## Neurospora crassa NCU08048 – L-2-hydroxyglutarate dehydrogenase, mitochondrial

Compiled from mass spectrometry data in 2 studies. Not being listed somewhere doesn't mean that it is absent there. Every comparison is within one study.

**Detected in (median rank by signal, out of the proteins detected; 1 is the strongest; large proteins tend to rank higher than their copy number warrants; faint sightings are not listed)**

• cultured cells | rank 1700 of 3600 (1 study)
• conidia | rank 1700 of 3600 (1 study)
• mycelium | rank 2400 of 3600 (1 study)